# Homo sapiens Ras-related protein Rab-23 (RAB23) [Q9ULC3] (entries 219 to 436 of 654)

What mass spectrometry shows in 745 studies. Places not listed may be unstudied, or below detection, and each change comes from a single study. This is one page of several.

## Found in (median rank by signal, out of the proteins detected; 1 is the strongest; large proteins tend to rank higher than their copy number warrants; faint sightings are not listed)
  cultured adipocytes: rank 2700 of 6000 (1 study)
  pericytes (Homo sapiens with Severe acute respiratory syndrome coronavirus 2): rank 2900 of 6500 (1 study)
  glioma stem cells: rank 3300 of 8500 (2 studies, 2800 to 3800)
  GSC456 glioblastoma stem cells: rank 3000 of 7000 (1 study)
  neuroepithelial stem cells: rank 2000 of 3200 (1 study)
  KURAMOCHI cells: rank 2500 of 5100 (1 study)
  LM2 cells: rank 3100 of 7400 (1 study)
  myoblasts: rank 2100 of 3400 (1 study)
  myoblasts (Homo sapiens with Zika virus): rank 2000 of 3300 (1 study)
  HSMM-C3 cells: rank 2300 of 4100 (1 study)
  SK-MEL-2 cells: rank 2900 of 6600 (1 study)
  exocrine pancreas parenchyma: rank 2800 of 5900 (1 study)
  1BR3-hTERT cells: rank 3100 of 7400 (1 study)
  DKFZ-BT40 cells: rank 2700 of 5600 (1 study)
  U251 cells: rank 2600 of 5400 (3 studies, 2400 to 3700)
  HAP1 cells: rank 3000 of 7100 (9 studies, middle half 2700 to 3500)
  T24 cells: rank 3200 of 7700 (2 studies, 2400 to 3900)
  entorhinal cortex: rank 2500 of 4800 (1 study)
  liver metastasis: rank 3000 of 7000 (1 study)
  PC-3 cells: rank 3000 of 6900 (7 studies, 2000 to 3500)
  HFFF-TERT fibroblasts (Homo sapiens with human cytomegalovirus): rank 2800 of 5800 (1 study)
  BT40 cells: rank 2500 of 4600 (1 study)
  MDA-MB-231 cells: rank 2700 of 5400 (24 studies, middle half 2200 to 3000)
  HGEK-16 gingival keratinocytes (Homo sapiens with Aggregatibacter aphrophilus): rank 2100 of 3300 (1 study)
  PNT1A cells: rank 2700 of 5300 (1 study)
  fibroblasts (Homo sapiens with human cytomegalovirus): rank 3000 of 6600 (1 study)
  breast tumor: rank 2800 of 5800 (2 studies, 2600 to 3000)
  Expi293F cells: rank 2100 of 3400 (1 study)
  iPSC-derived cardiomyocytes: rank 2900 of 6400 (4 studies, 2200 to 4100)
  cardiac microtissue: rank 2100 of 3300 (1 study)
  lung adenocarcinoma cells: rank 3100 of 7100 (2 studies, 2800 to 3400)
  Huh7 cells (Homo sapiens with Severe acute respiratory syndrome coronavirus 2): rank 3200 of 7600 (1 study)
  HT-1080 cells: rank 2600 of 5000 (5 studies, 2100 to 3100)
  KM12C cells: rank 3000 of 6800 (1 study)
  head and neck squamous cell carcinoma tumor: rank 3500 of 9200 (1 study)
  QBI-293 cells: rank 3100 of 7000 (1 study)
  blood outgrowth endothelial cells: rank 3400 of 8300 (1 study)
  NCI-H1568 cells: rank 3100 of 7200 (1 study)
  double-positive cells: rank 2800 of 5800 (1 study)
  hTERT RPE-1 cells: rank 3300 of 7800 (2 studies, 3200 to 3400)
  HGEK-16 gingival keratinocytes (Homo sapiens with Aggregatibacter actinomycetemcomitans): rank 2200 of 3300 (1 study)
  iPSC-derived cardiac cells: rank 3100 of 6800 (1 study)
  3D bone model: rank 2200 of 3300 (1 study)
  neurons: rank 2800 of 5800 (1 study)
  iPSC-derived podocytes: rank 2200 of 3400 (1 study)
  BE(2)-C cells: rank 3200 of 7400 (1 study)
  LNCaP cells: rank 3000 of 6300 (5 studies, 2200 to 3800)
  trophectoderm-like cells: rank 3500 of 8600 (1 study)
  293T cells: rank 3300 of 7600 (1 study)
  JHOC-5 cells: rank 3100 of 6900 (2 studies, 3000 to 3300)
  HEK293T cells: rank 3200 of 7100 (21 studies, middle half 2800 to 3800)
  Huh7 cells: rank 3200 of 7400 (9 studies, middle half 3100 to 4200)
  293T cells (Homo sapiens with Severe acute respiratory syndrome coronavirus 2): rank 3300 of 7600 (1 study)
  blood: rank 2200 of 3400 (1 study)
  SiHa cells (Homo sapiens with Human papillomavirus type 16): rank 2400 of 3900 (1 study)
  prostate cancer organoids: rank 3200 of 7100 (1 study)
  BT-20 cells: rank 3000 of 6000 (2 studies, 1800 to 4100)
  HCT116 cells: rank 3100 of 6700 (18 studies, middle half 2900 to 3500)
  melanoma: rank 3300 of 7400 (2 studies, 2800 to 3800)
  U2OS cells: rank 3100 of 6600 (13 studies, middle half 2800 to 3300)
  valve interstitial cells: rank 3400 of 7600 (1 study)
  Merkel cell carcinoma xenograft tumor (Homo sapiens with Mus musculus): rank 4000 of 11000 (1 study)
  MIA PaCa-2 cells: rank 3100 of 6500 (6 studies, 2600 to 3800)
  A431 cells: rank 3500 of 8000 (2 studies, 3000 to 3900)
  PeTa cells: rank 2300 of 3700 (1 study)
  pancreas: rank 3100 of 6400 (1 study)
  HGEK-16 gingival keratinocytes: rank 2200 of 3100 (1 study)
  C-28/I2 cells: rank 2400 of 3800 (1 study)
  Ewing sarcoma xenograft tumors (Homo sapiens with Mus musculus): rank 2900 of 5600 (1 study)
  ovarian tumor: rank 3400 of 7300 (3 studies, 3200 to 4400)
  proximal tubular epithelial cells: rank 3100 of 6400 (1 study)
  giant cell tumor of bone cells: rank 3300 of 7000 (1 study)
  pheochromocytoma cells: rank 2400 of 3600 (1 study)
  prostate cancer cells: rank 3900 of 9600 (1 study)
  HGEK-16 gingival keratinocytes (Homo sapiens with Aggregatibacter aphrophilus with Aggregatibacter actinomycetemcomitans): rank 2300 of 3300 (1 study)
  iPSC-derived astrocytes (Homo sapiens with JC polyomavirus): rank 3400 of 7600 (1 study)
  EA.hy926 cells: rank 3500 of 7900 (2 studies)
  HEL cells: rank 2900 of 5500 (1 study)
  lung: rank 3000 of 5800 (5 studies, 1900 to 3400)
  GAMG cells: rank 3300 of 7000 (2 studies, 3300 to 3400)
  induced pluripotent stem cells: rank 3500 of 7800 (11 studies, middle half 2900 to 4100)
  cancer cell lines: rank 3300 of 6900 (2 studies, 2500 to 4200)
  SW1990 cells: rank 3400 of 7000 (1 study)
  stem cell-derived cerebral organoids: rank 3000 of 5600 (1 study)
  A673 cells: rank 3100 of 5900 (2 studies, 2700 to 3500)
  skin organoid epidermis: rank 3400 of 7100 (1 study)
  embryoid bodies: rank 3400 of 7200 (1 study)
  luminal progenitor cells: rank 3100 of 5800 (1 study)
  451Lu cells: rank 2500 of 4000 (1 study)
  Huh7 cells (Homo sapiens with MERS coronavirus): rank 3300 of 6900 (1 study)
  myocardium: rank 3100 of 6000 (1 study)
  VL-17A cells: rank 3200 of 6100 (1 study)
  A-498 cells: rank 3500 of 7400 (1 study)
  HepG2 cells: rank 3500 of 7400 (14 studies, middle half 3100 to 3800)
  midbrain organoids: rank 3200 of 6300 (1 study)
  left ventricle: rank 3100 of 5600 (4 studies, 2500 to 3500)
  T47D cells: rank 2500 of 3700 (2 studies, 2400 to 2600)
  cardiac organoids: rank 3000 of 5200 (2 studies, 2400 to 3500)
  SNU-C5 cells (Homo sapiens with Escherichia coli): rank 3900 of 9100 (1 study)
  RPE1 cells: rank 2900 of 5100 (2 studies, 2700 to 3200)
  pancreatic islets: rank 3400 of 6900 (1 study)
  K562 cells: rank 3400 of 7000 (13 studies, middle half 3200 to 3800)
  LS180 cells: rank 4300 of 11000 (1 study)
  Caco-2 cells: rank 3400 of 6800 (3 studies, 3100 to 3800)
  pluripotent stem cells: rank 3100 of 5600 (1 study)
  HFFF2 cells: rank 3400 of 6700 (1 study)
  Calu-3 cells: rank 3600 of 7400 (2 studies)
  NCI-H2030 cells: rank 3300 of 6200 (1 study)
  BT-549 cells: rank 3500 of 7000 (3 studies, 3300 to 4100)
  colon mucosa: rank 2800 of 4600 (2 studies, 2800 to 2900)
  telencephalic organoids: rank 3200 of 5900 (1 study)
  aortic endothelial cells: rank 3900 of 8600 (1 study)
  SNU-C5 cells: rank 3800 of 8000 (1 study)
  trophoblast stem cells: rank 3000 of 5200 (2 studies, 2800 to 3300)
  SW480 cells: rank 3500 of 6900 (5 studies, 2600 to 3800)
  Calu-3 cells (Homo sapiens with Severe acute respiratory syndrome coronavirus 2): rank 3700 of 7400 (3 studies, 3500 to 4000)
  TT cells: rank 3800 of 8100 (1 study)
  brain organoids (Homo sapiens with Oropouche virus): rank 3100 of 5200 (1 study)
  MEG-01 cells: rank 3700 of 7300 (2 studies, 2600 to 4700)
  dermal lymphatic endothelial cells: rank 2900 of 4600 (1 study)
  monocyte-derived macrophages: rank 3200 of 5700 (1 study)
  LGG275 astrocytoma cells: rank 3100 of 5300 (1 study)
  Caco-2 cells (Homo sapiens with Severe acute respiratory syndrome coronavirus 2): rank 3400 of 6100 (2 studies, 3000 to 3700)
  cultured breast cell line: rank 3600 of 6900 (1 study)
  cortical organoids: rank 3000 of 4900 (3 studies, 2100 to 3100)
  A549 cells (Homo sapiens with Influenza B virus): rank 3200 of 5300 (1 study)
  Flp-In 293 cells: rank 3800 of 7700 (1 study)
  HT-29 cells: rank 4000 of 8300 (4 studies, 3400 to 4600)
  Ewing sarcoma cells: rank 3800 of 7300 (1 study)
  granulosa cells: rank 3200 of 5200 (2 studies, 3000 to 3400)
  hippocampus: rank 2900 of 4200 (3 studies, 1700 to 3000)
  OVCAR-8 cells: rank 3500 of 6300 (2 studies, 3200 to 3800)
  gastric cancer cell lines: rank 3800 of 7500 (1 study)
  iPSC-derived cardioids: rank 3000 of 4600 (1 study)
  aortic smooth muscle cells: rank 3200 of 5300 (1 study)
  DAOY cells: rank 3400 of 5900 (2 studies, 2200 to 4600)
  MelJuSo cells: rank 3600 of 6700 (1 study)
  EBC-1 cells: rank 3700 of 7100 (1 study)
  iPSC-derived microglia: rank 3600 of 6700 (2 studies, 3500 to 3800)
  A549 cells (Homo sapiens with Human adenovirus C serotype 5): rank 3300 of 5600 (1 study)
  brain endothelial cells: rank 4100 of 8500 (1 study)
  skeletal muscle: rank 2900 of 4200 (3 studies, 930 to 3000)
  interventricular septum: rank 3300 of 5400 (1 study)
  NCI-H1975 cells: rank 4000 of 7900 (1 study)
  kidney: rank 3300 of 5400 (2 studies, 2700 to 4000)
  pancreatic duct-like organoids: rank 3200 of 5200 (2 studies, 2400 to 4000)
  articular chondrocytes: rank 3900 of 7200 (1 study)
  ovarian carcinoma: rank 3000 of 4400 (1 study)
  testis: rank 3500 of 5700 (1 study)
  MCF-7 cells: rank 3900 of 7200 (13 studies, middle half 3300 to 4000)
  tumor pericytes: rank 3400 of 5600 (1 study)
  lung endothelial cells: rank 4300 of 8500 (1 study)
  renal proximal tubular epithelial cells (Homo sapiens with BK polyomavirus): rank 3700 of 6400 (1 study)
  iPSC-derived retinal pigment epithelium: rank 4100 of 7600 (1 study)
  renal proximal tubular epithelial cells: rank 3800 of 6400 (1 study)
  SH-SY5Y cells: rank 4200 of 8000 (10 studies, middle half 3000 to 4500)
  A549 cells (Homo sapiens with Influenza A virus): rank 4400 of 8600 (3 studies, 3400 to 5800)
  MCF10A cells: rank 4000 of 7300 (4 studies, 3700 to 4800)
  metastatic pancreatic ductal adenocarcinoma tumor: rank 4000 of 7000 (1 study)
  kidney tubules: rank 3300 of 5000 (1 study)
  SW620 cells: rank 4000 of 7000 (2 studies, 3600 to 4400)
  AML cells: rank 3700 of 6200 (2 studies, 3100 to 4400)
  umbilical vein endothelial cells: rank 3600 of 5900 (3 studies, 3100 to 4400)
  cultured cancer cells: rank 4400 of 8300 (1 study)
  A549-ACE2 cells (Homo sapiens with Severe acute respiratory syndrome coronavirus 2): rank 3400 of 5200 (1 study)
  LNCaP AI cells: rank 3900 of 6700 (1 study)
  cardiac endothelial cells: rank 4400 of 8400 (1 study)
  liver endothelial cells: rank 4400 of 8400 (1 study)
  K029A cells: rank 3900 of 6600 (1 study)
  MD55A3 cells: rank 4200 of 7700 (1 study)
  Panc 10.05 cells: rank 3600 of 5500 (1 study)
  AGS cells: rank 3500 of 5300 (3 studies, 3400 to 3800)
  RCC4 cells: rank 3900 of 6300 (1 study)
  UM-UC-3 cells: rank 3500 of 5200 (1 study)
  Ramos cells: rank 4000 of 6800 (1 study)
  bronchial epithelial cells: rank 3600 of 5500 (1 study)
  A549 cells: rank 4200 of 7400 (15 studies, middle half 3700 to 4600)
  cervical squamous cell carcinoma cells: rank 3900 of 6300 (1 study)
  THP-1 cells: rank 3900 of 6100 (4 studies, 2600 to 4100)
  D283 Med cells: rank 4800 of 9600 (1 study)
  A549-hACE2 cells: rank 4000 of 6700 (1 study)
  Jurkat cells: rank 4200 of 7200 (6 studies, 2900 to 5600)
  kidney endothelial cells: rank 4500 of 8500 (1 study)
  22Rv1 cells: rank 4000 of 6700 (3 studies, 3300 to 4200)
  A549-hACE2 cells (Homo sapiens with Severe acute respiratory syndrome coronavirus 2): rank 4000 of 6700 (1 study)
  NALM-6 cells: rank 4500 of 8100 (1 study)
  A549-ACE2 cells: rank 3600 of 5100 (1 study)
  colon cancer cells: rank 3900 of 6100 (1 study)
  pancreatic neuroendocrine neoplasm: rank 4200 of 7000 (1 study)
  SK-N-BE(2) cells: rank 4100 of 6800 (2 studies, 4000 to 4300)
  microglia: rank 4300 of 7200 (1 study)
  kidney cortex: rank 4000 of 6200 (1 study)
  KCNR cells: rank 4700 of 8700 (1 study)
  HaCaT cells: rank 4800 of 9000 (2 studies, 4600 to 5000)
  liver spheroids: rank 3900 of 5900 (1 study)
  VCaP cells: rank 4300 of 7100 (1 study)
  endothelial colony forming cells: rank 4600 of 8300 (1 study)
  pleura: rank 3800 of 5500 (1 study)
  RKO cells: rank 4400 of 7300 (3 studies, 3700 to 4700)
  HCCLM3 cells: rank 3900 of 5800 (1 study)
  NCI-H292 cells: rank 4000 of 6000 (1 study)
  SK-MEL-147 cells: rank 4600 of 8000 (1 study)
  U1 cells (Homo sapiens with Human immunodeficiency virus 1): rank 4200 of 6400 (1 study)
  exocrine pancreas: rank 4300 of 6700 (1 study)
  LS1034 cells: rank 4600 of 7900 (1 study)
  BLM cells: rank 4600 of 7700 (1 study)
  liver: rank 4500 of 7500 (2 studies, 3800 to 5200)
  HFFF2 cells (Homo sapiens with Human betaherpesvirus 5): rank 4300 of 6800 (1 study)
  U937 cells: rank 4200 of 6400 (1 study)
  PSN1 cells: rank 5000 of 8900 (1 study)
  KBM-7 cells: rank 4600 of 7500 (1 study)
  colorectal cancer organoids: rank 4200 of 6200 (1 study)
  A375 cells: rank 4700 of 8000 (5 studies, 3100 to 5500)
  dermal microvascular endothelial cells: rank 4400 of 6700 (2 studies, 4300 to 4400)
  kidney tubulointerstitium: rank 4400 of 6800 (1 study)
  HPAC cells: rank 4200 of 6100 (1 study)
  MM.1S cells: rank 4500 of 6800 (2 studies, 3300 to 5700)
  HMy2.C1R cells: rank 4800 of 7700 (1 study)